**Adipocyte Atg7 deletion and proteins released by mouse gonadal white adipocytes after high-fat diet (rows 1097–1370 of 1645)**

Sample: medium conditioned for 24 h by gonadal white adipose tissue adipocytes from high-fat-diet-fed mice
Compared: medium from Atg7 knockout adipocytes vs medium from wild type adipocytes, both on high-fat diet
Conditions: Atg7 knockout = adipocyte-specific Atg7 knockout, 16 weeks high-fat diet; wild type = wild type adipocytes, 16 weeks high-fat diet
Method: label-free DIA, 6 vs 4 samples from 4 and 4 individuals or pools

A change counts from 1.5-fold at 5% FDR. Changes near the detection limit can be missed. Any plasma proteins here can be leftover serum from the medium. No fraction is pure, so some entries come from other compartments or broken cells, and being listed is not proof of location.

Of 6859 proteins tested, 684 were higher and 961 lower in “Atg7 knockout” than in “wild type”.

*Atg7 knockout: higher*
Chm Rab proteins geranylgeranyltransferase component A 1; 1.6x, q=0.01
Rufy3 Protein RUFY3; 1.6x, q=0.02
Mia2 Melanoma inhibitory activity protein 2; 1.6x, q=0.01
Lars1 Leucine--tRNA ligase, cytoplasmic; 1.6x, q=0.02
Cep20 Centrosomal protein 20; 1.6x, q=0.04
Xpnpep1 Xaa-Pro aminopeptidase 1; 1.6x, q=0.03
Nisch Nischarin; 1.6x, q=0.03
Atp6v1e1 V-type proton ATPase subunit E 1; 1.6x, q=0.02
Mthfd1l Monofunctional C1-tetrahydrofolate synthase, mitochondrial; 1.6x, q=0.02
Myof Myoferlin; 1.6x, q=0.01
Nme1 Nucleoside diphosphate kinase A; 1.6x, q=0.02
Rpl9 Large ribosomal subunit protein uL6; 1.6x, q=0.01
Rps17 Small ribosomal subunit protein eS17; 1.6x, q=0.04
Abr Active breakpoint cluster region-related protein; 1.6x, q=0.03
Syt6 Synaptotagmin-6; 1.6x, q=0.03
Dph5 Diphthine methyl ester synthase; 1.6x, q=0.03
Dpp9 Dipeptidyl peptidase 9; 1.6x, q=0.03
5031439G07Rik RIKEN cDNA 5031439G07 gene; 1.6x, q=0.02
Ssh1 Protein phosphatase Slingshot homolog 1; 1.6x, q=0.05
Armt1 Damage-control phosphatase ARMT1; 1.6x, q=0.04
Ttc7a Tetratricopeptide repeat protein 7A; 1.6x, q=0.04
Mroh9 Maestro heat-like repeat family member 9; 1.6x, q=0.04
Cd63 CD63 antigen; 1.6x, q=0.01
Nudt21 Cleavage and polyadenylation specificity factor subunit 5; 1.6x, q=0.03
Bri3bp BRI3-binding protein; 1.6x, q=0.04
Tsc1 Hamartin; 1.6x, q=0.03
Acbd3 Golgi resident protein GCP60; 1.6x, q=0.02
Commd6 COMM domain-containing protein 6; 1.6x, q=0.05
Ubxn1 UBX domain-containing protein 1; 1.6x, q=0.02
Csf2 Granulocyte-macrophage colony-stimulating factor; 1.6x, q=0.04
Irf5 Interferon regulatory factor 5; 1.6x, q=0.01
Gns N-acetylglucosamine-6-sulfatase; 1.6x, q=0.02
Psmd1 26S proteasome non-ATPase regulatory subunit 1; 1.6x, q=0.02
Fermt3 Fermitin family homolog 3; 1.6x, q=0.01
Usp47 Ubiquitin carboxyl-terminal hydrolase 47; 1.6x, q=0.02
Prl8a2 Decidual/trophoblast prolactin-related protein; 1.6x, q=0.04
Ugt1a7 UDP-glucuronosyltransferase 1A7; 1.6x, q=0.03
Tln1 Talin-1; 1.6x, q=0.03
Atp6v1d V-type proton ATPase subunit D; 1.6x, q=0.01
Serpinb1a Leukocyte elastase inhibitor A; 1.6x, q=0.05
Ampd3 AMP deaminase 3; 1.5x, q=0.02
Baiap2 BAR/IMD domain-containing adapter protein 2; 1.5x, q=0.03
Inpp5b Type II inositol 1,4,5-trisphosphate 5-phosphatase; 1.5x, q=0.01
Aldh16a1 Aldehyde dehydrogenase family 16 member A1; 1.5x, q=0.02
Ptk2b Protein-tyrosine kinase 2-beta; 1.5x, q=0.01
Arf2 ADP-ribosylation factor 2; 1.5x, q=0.03
H2-M10.4 Histocompatibility 2, M region locus 10.4; 1.5x, q=0.04
Vps33a Vacuolar protein sorting-associated protein 33A; 1.5x, q=0.02
Evl Ena/VASP-like protein; 1.5x, q=0.03
Ptpn6 Tyrosine-protein phosphatase non-receptor type 6; 1.5x, q=0.03
Alox5 Polyunsaturated fatty acid 5-lipoxygenase; 1.5x, q=0.01
Klc2 Kinesin light chain 2; 1.5x, q=0.02
Rps25 Small ribosomal subunit protein eS25; 1.5x, q=0.03
Stk10 Serine/threonine-protein kinase 10; 1.5x, q=0.03
Psmb2 Proteasome subunit beta type-2; 1.5x, q=0.01
Arsb Arylsulfatase B; 1.5x, q=0.02
Samhd1 Deoxynucleoside triphosphate triphosphohydrolase SAMHD1; 1.5x, q=0.02
Ctbs Di-N-acetylchitobiase; 1.5x, q=0.04
Tpp2 Tripeptidyl-peptidase 2; 1.5x, q=0.02
Cuedc2 CUE domain-containing protein 2; 1.5x, q=0.03
Uso1 General vesicular transport factor p115; 1.5x, q=0.04
Cdk18 Cyclin-dependent kinase 18; 1.5x, q=0.03
Nasp Nuclear autoantigenic sperm protein; 1.5x, q=0.03
Arap1 Arf-GAP with Rho-GAP domain, ANK repeat and PH domain-containing protein 1; 1.5x, q=0.01
Rpl18a Large ribosomal subunit protein eL20; 1.5x, q=0.02
Skap2 Src kinase-associated phosphoprotein 2; 1.5x, q=0.03
Tubb6 Tubulin beta-6 chain; 1.5x, q=0.03
Hps5 BLOC-2 complex member HPS5; 1.5x, q=0.03
Csgalnact2 Chondroitin sulfate N-acetylgalactosaminyltransferase 2; 1.5x, q=0.03
Pdxk Pyridoxal kinase; 1.5x, q=0.03
Cyth4 Cytohesin-4; 1.5x, q=0.03
Dync1i2 Cytoplasmic dynein 1 intermediate chain 2; 1.5x, q=0.03
Clint1 Clathrin interactor 1; 1.5x, q=0.03
Nckap1l Nck-associated protein 1-like; 1.5x, q=0.01
Atg7 Ubiquitin-like modifier-activating enzyme ATG7; 1.5x, q=0.03
Gpx1 Glutathione peroxidase 1; 1.5x, q=0.03
Eif3h Eukaryotic translation initiation factor 3 subunit H; 1.5x, q=0.04
Ada Adenosine deaminase; 1.5x, q=0.04
Klc4 Kinesin light chain 4; 1.5x, q=0.01
Rrbp1 Ribosome-binding protein 1; 1.5x, q=0.04
Ckap4 Cytoskeleton-associated protein 4; 1.5x, q=0.01
Qtrt2 Queuine tRNA-ribosyltransferase accessory subunit 2; 1.5x, q=0.05
Hdac10 Polyamine deacetylase HDAC10; 1.5x, q=0.02
Tns3 Tensin-3; 1.5x, q=0.02
Usp4 Ubiquitin carboxyl-terminal hydrolase 4; 1.5x, q=0.02
Ddi2 Protein DDI1 homolog 2; 1.5x, q=0.05
Eif4b Eukaryotic translation initiation factor 4B; 1.5x, q=0.03
Uba6 Ubiquitin-like modifier-activating enzyme 6; 1.5x, q=0.02
Fkbp15 FK506-binding protein 15; 1.5x, q=0.03
Iah1 Isoamyl acetate-hydrolyzing esterase 1 homolog; 1.5x, q=0.03
Rpl14 Large ribosomal subunit protein eL14; 1.5x, q=0.03
Anxa11 Annexin A11; 1.5x, q=0.03
Myo1e Unconventional myosin-Ie; 1.5x, q=0.01
Ccdc158 Coiled-coil domain-containing protein 158; 1.5x, q=0.02
Psmc3 26S proteasome regulatory subunit 6A; 1.5x, q=0.02
Gak Cyclin-G-associated kinase; 1.5x, q=0.009
Usp15 Ubiquitin carboxyl-terminal hydrolase 15; 1.5x, q=0.02
Spryd7 SPRY domain-containing protein 7; 1.5x, q=0.04
Rbks Ribokinase; 1.5x, q=0.03
Fgd4 FYVE, RhoGEF and PH domain-containing protein 4; 1.5x, q=0.03
Cryzl1 Quinone oxidoreductase-like protein 1; 1.5x, q=0.02
Dync1li1 Cytoplasmic dynein 1 light intermediate chain 1; 1.5x, q=0.02
Fes Tyrosine-protein kinase Fes/Fps; 1.5x, q=0.03
Nle1 Notchless protein homolog 1; 1.5x, q=0.02
Sec24b SEC24 homolog B, COPII coat complex component; 1.5x, q=0.03
Zfyve16 Zinc finger FYVE domain-containing protein 16; 1.5x, q=0.02
Sec31a Protein transport protein Sec31A; 1.5x, q=0.04
Atp6v1g1 V-type proton ATPase subunit G 1; 1.5x, q=0.02
Srpk1 SRSF protein kinase 1; 1.5x, q=0.02
Itsn2 Intersectin-2; 1.5x, q=0.02
Atp6v0c V-type proton ATPase 16 kDa proteolipid subunit c; 1.5x, q=0.04
Accs 1-aminocyclopropane-1-carboxylate synthase-like protein 1; 1.5x, q=0.05
Actn1 Alpha-actinin-1; 1.5x, q=0.02
Serpinb8 Serpin B8; 1.5x, q=0.03
Ubl7 Ubiquitin-like protein 7; 1.5x, q=0.04
Flcn Folliculin; 1.5x, q=0.04
Ccdc71 Coiled-coil domain-containing protein 71; 1.5x, q=0.009
Rps15a Small ribosomal subunit protein uS8; 1.5x, q=0.02
Thy1 Thy-1 membrane glycoprotein; 1.5x, q=0.03
Nprl3 GATOR1 complex protein NPRL3; 1.5x, q=0.04
Rad23b UV excision repair protein RAD23 homolog B; 1.5x, q=0.02
Anxa7 Annexin A7; 1.5x, q=0.03
Hpcal1 Hippocalcin-like protein 1; 1.5x, q=0.02
Dgkz Diacylglycerol kinase zeta; 1.5x, q=0.01
Arhgap10 Rho GTPase-activating protein 10; 1.5x, q=0.02
Sergef Secretion-regulating guanine nucleotide exchange factor; 1.5x, q=0.02
Aldob Fructose-bisphosphate aldolase B; 1.5x, q=0.04
Diablo Diablo IAP-binding mitochondrial protein; 1.5x, q=0.05
Cd48 CD48 antigen; 1.5x, q=0.01
Clip2 CAP-Gly domain-containing linker protein 2; 1.5x, q=0.02
Commd7 COMM domain-containing protein 7; 1.5x, q=0.02
Ywhaz 14-3-3 protein zeta/delta; 1.5x, q=0.03
Psmd4 26S proteasome non-ATPase regulatory subunit 4; 1.5x, q=0.04
Pabpc1 Polyadenylate-binding protein 1; 1.5x, q=0.03
Psmd3 26S proteasome non-ATPase regulatory subunit 3; 1.5x, q=0.02
Cad Multifunctional protein CAD; 1.5x, q=0.01

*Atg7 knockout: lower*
Xrcc6 X-ray repair cross-complementing protein 6; 2.1x, q=0.02
Mtco1 Cytochrome c oxidase subunit 1; 2.1x, q=0.01
Gypc Glycophorin-C; 2.1x, q=0.03
Pdhx Pyruvate dehydrogenase protein X component, mitochondrial; 2.1x, q=0.01
Gtf2h1 General transcription factor IIH subunit 1; 2.1x, q=0.02
Phldb1 Pleckstrin homology-like domain family B member 1; 2.1x, q=0.01
Hdgfl3 Hepatoma-derived growth factor-related protein 3; 2.1x, q=0.05
Ly86 Lymphocyte antigen 86; 2.1x, q=0.008
Pald1 Paladin; 2.1x, q=0.01
Mtx3 Metaxin; 2.1x, q=0.008
Tnfrsf23 Tumor necrosis factor receptor superfamily member 23; 2.1x, q=0.006
Hsdl2 Hydroxysteroid dehydrogenase-like protein 2; 2.1x, q=0.02
Rigi Antiviral innate immune response receptor RIG-I; 2.1x, q=0.01
Matn2 Matrilin-2; 2.1x, q=0.03
Ormdl2 ORM1-like protein 2; 2.1x, q=0.03
Crip2 Cysteine-rich protein 2; 2.1x, q=0.04
Tns1 Tensin-1; 2.1x, q=0.005
Oxct1 Succinyl-CoA:3-ketoacid coenzyme A transferase 1, mitochondrial; 2x, q=0.01
Nudt12 NAD-capped RNA hydrolase NUDT12; 2x, q=0.01
Flot1 Flotillin-1; 2x, q=0.01
Otud5 OTU domain-containing protein 5; 2x, q=0.01
Sox9 Transcription factor SOX-9; 2x, q=0.01
Gys2 Glycogen [starch] synthase, liver; 2x, q=0.03
Ranbp6 Ran-binding protein 6; 2x, q=0.02
Decr1 2,4-dienoyl-CoA reductase [(3E)-enoyl-CoA-producing], mitochondrial; 2x, q=0.03
Nr2c2ap Nuclear receptor 2C2-associated protein; 2x, q=0.01
Tns2 Tensin-2; 2x, q=0.02
Msi2 RNA-binding protein Musashi homolog 2; 2x, q=0.005
Cox15 Heme A synthase COX15; 2x, q=0.05
Itpr1 Inositol 1,4,5-trisphosphate-gated calcium channel ITPR1; 2x, q=0.01
Kxd1 KxDL motif-containing protein 1; 2x, q=0.02
Tgfbi Transforming growth factor-beta-induced protein ig-h3; 2x, q=0.04
Reep5 Receptor expression-enhancing protein 5; 2x, q=0.02
Hacd2 Very-long-chain (3R)-3-hydroxyacyl-CoA dehydratase 2; 2x, q=0.02
Cadm3 Cell adhesion molecule 3; 2x, q=0.03
Itgb1 Integrin beta-1; 2x, q=0.03
Rab3a Ras-related protein Rab-3A; 2x, q=0.05
Abhd5 1-acylglycerol-3-phosphate O-acyltransferase ABHD5; 2x, q=0.02
Akap1 A-kinase anchor protein 1, mitochondrial; 2x, q=0.01
Lonp1 Lon protease homolog, mitochondrial; 2x, q=0.009
Chmp6 Charged multivesicular body protein 6; 2x, q=0.02
Nup210 Nuclear pore membrane glycoprotein 210; 2x, q=0.04
Rras Ras-related protein R-Ras; 2x, q=0.04
Myh11 Myosin-11; 2x, q=0.03
Aida Axin interactor, dorsalization-associated protein; 2x, q=0.04
Plxdc2 Plexin domain-containing protein 2; 2x, q=0.03
Pde3b cGMP-inhibited 3',5'-cyclic phosphodiesterase 3B; 2x, q=0.02
Acadm Medium-chain specific acyl-CoA dehydrogenase, mitochondrial; 2x, q=0.01
Shpk Sedoheptulokinase; 2x, q=0.02
Ankrd27 Ankyrin repeat domain-containing protein 27; 2x, q=0.02
Gsdme Gasdermin-E; 2x, q=0.02
Mrpl18 Large ribosomal subunit protein uL18m; 2x, q=0.05
Kcp Kielin/chordin-like protein; 2x, q=0.02
Rbfox2 RNA binding protein fox-1 homolog 2; 2x, q=0.02
Cd99 CD99 antigen; 2x, q=0.01
Fech Ferrochelatase, mitochondrial; 2x, q=0.03
Nfia Nuclear factor 1 A-type; 2x, q=0.01
Chchd6 MICOS complex subunit Mic25; 2x, q=0.04
Mtres1 Mitochondrial transcription rescue factor 1; 2x, q=0.009
Eif1 Eukaryotic translation initiation factor 1; 2x, q=0.02
Hadh Hydroxyacyl-coenzyme A dehydrogenase, mitochondrial; 2x, q=0.01
Lyz1 Lysozyme C-1; 2x, q=0.03
Hibch 3-hydroxyisobutyryl-CoA hydrolase, mitochondrial; 2x, q=0.02
Agap1 Arf-GAP with GTPase, ANK repeat and PH domain-containing protein 1; 2x, q=0.04
Nrip2 Nuclear receptor interacting protein 2; 2x, q=0.04
Fscn1 Fascin; 2x, q=0.03
Lpin1 Phosphatidate phosphatase LPIN1; 2x, q=0.01
Nfib Nuclear factor 1 B-type; 2x, q=0.02
Gnptg N-acetylglucosamine-1-phosphotransferase subunit gamma; 2x, q=0.009
Acss3 Acyl-CoA synthetase short-chain family member 3, mitochondrial; 2x, q=0.04
Cd93 Complement component C1q receptor; 2x, q=0.02
Flot2 Flotillin-2; 2x, q=0.01
Mcee Methylmalonyl-CoA epimerase, mitochondrial; 1.9x, q=0.02
Fmo2 Dimethylaniline monooxygenase [N-oxide-forming] 2; 1.9x, q=0.01
Eci1 Enoyl-CoA delta isomerase 1, mitochondrial; 1.9x, q=0.01
C2cd2 C2 domain-containing protein 2; 1.9x, q=0.02
Cst6 Cystatin E/M; 1.9x, q=0.04
Dolk Dolichol kinase; 1.9x, q=0.02
Etfrf1 Electron transfer flavoprotein regulatory factor 1; 1.9x, q=0.02
Minpp1 Multiple inositol polyphosphate phosphatase 1; 1.9x, q=0.03
Rtn3 Reticulon-3; 1.9x, q=0.03
B3galt6 Beta-1,3-galactosyltransferase 6; 1.9x, q=0.02
Alcam CD166 antigen; 1.9x, q=0.02
Chdh Choline dehydrogenase, mitochondrial; 1.9x, q=0.03
Emilin2 EMILIN-2; 1.9x, q=0.05
Mettl27 Methyltransferase like 27; 1.9x, q=0.01
Eml1 Echinoderm microtubule-associated protein-like 1; 1.9x, q=0.02
Bcap31 B-cell receptor-associated protein 31; 1.9x, q=0.01
Ubl3 Ubiquitin-like protein 3; 1.9x, q=0.004
Mocs2 Molybdopterin synthase catalytic subunit; 1.9x, q=0.005
Lss Lanosterol synthase; 1.9x, q=0.01
Pccb Propionyl-CoA carboxylase beta chain, mitochondrial; 1.9x, q=0.03
H2-Aa H-2 class II histocompatibility antigen, A-B alpha chain; 1.9x, q=0.04
Nrp1 Neuropilin-1; 1.9x, q=0.01
Mpc2 Mitochondrial pyruvate carrier 2; 1.9x, q=0.02
Atp9a Probable phospholipid-transporting ATPase IIA; 1.9x, q=0.03
Gna11 Guanine nucleotide-binding protein subunit alpha-11; 1.9x, q=0.02
Tsc22d1 TSC22 domain family protein 1; 1.9x, q=0.02
Inpp5a Inositol polyphosphate-5-phosphatase A; 1.9x, q=0.02
Esyt2 Extended synaptotagmin-2; 1.9x, q=0.01
Mier2 MIER family member 2; 1.9x, q=0.04
Clybl Citramalyl-CoA lyase, mitochondrial; 1.9x, q=0.04
Etfb Electron transfer flavoprotein subunit beta; 1.9x, q=0.04
Lifr Leukemia inhibitory factor receptor; 1.9x, q=0.02
Sdhd Succinate dehydrogenase [ubiquinone] cytochrome b small subunit, mitochondrial; 1.9x, q=0.01
Selenow Selenoprotein W; 1.9x, q=0.03
Cmbl Carboxymethylenebutenolidase homolog; 1.9x, q=0.01
Echs1 Enoyl-CoA hydratase, mitochondrial; 1.9x, q=0.02
Slc25a10 Mitochondrial dicarboxylate carrier; 1.9x, q=0.02
Mccc1 Methylcrotonoyl-CoA carboxylase subunit alpha, mitochondrial; 1.9x, q=0.04
Enpep Glutamyl aminopeptidase; 1.9x, q=0.03
Tspan14 Tetraspanin-14; 1.9x, q=0.02
Gfer FAD-linked sulfhydryl oxidase ALR; 1.9x, q=0.01
Efcab14 EF-hand calcium-binding domain-containing protein 14; 1.9x, q=0.02
Slc29a1 Equilibrative nucleoside transporter 1; 1.9x, q=0.04
Tfcp2 Alpha-globin transcription factor CP2; 1.9x, q=0.03
Etfdh Electron transfer flavoprotein-ubiquinone oxidoreductase, mitochondrial; 1.9x, q=0.02
Dnajc11 DnaJ homolog subfamily C member 11; 1.9x, q=0.02
Uqcr10 Cytochrome b-c1 complex subunit 9; 1.9x, q=0.04
Arxes1 Adipocyte-related X-chromosome expressed sequence 1; 1.9x, q=0.03
Hsd17b4 Peroxisomal multifunctional enzyme type 2; 1.9x, q=0.03
Prkce Protein kinase C epsilon type; 1.9x, q=0.05
Septin10 Septin-10; 1.9x, q=0.02
Ophn1 Oligophrenin-1; 1.9x, q=0.02
Ndc1 Nucleoporin NDC1; 1.9x, q=0.03
Hspb8 Heat shock protein beta-8; 1.9x, q=0.01
Dpp4 Dipeptidyl peptidase 4; 1.9x, q=0.01
Pdzd8 PDZ domain-containing protein 8; 1.9x, q=0.02
Fam8a1 Family with sequence similarity 8, member A1; 1.9x, q=0.03
Acadvl Very long-chain specific acyl-CoA dehydrogenase, mitochondrial; 1.9x, q=0.01
Acsf3 Malonate--CoA ligase ACSF3, mitochondrial; 1.9x, q=0.03
Mlec Malectin; 1.9x, q=0.02
Ctsk Cathepsin K; 1.9x, q=0.008
Grk5 G protein-coupled receptor kinase 5; 1.9x, q=0.02
Ctsb Cathepsin B; 1.9x, q=0.03
Yif1a Protein YIF1A; 1.9x, q=0.02
Prkar2b cAMP-dependent protein kinase type II-beta regulatory subunit; 1.8x, q=0.01
Serpinh1 Serpin H1; 1.8x, q=0.02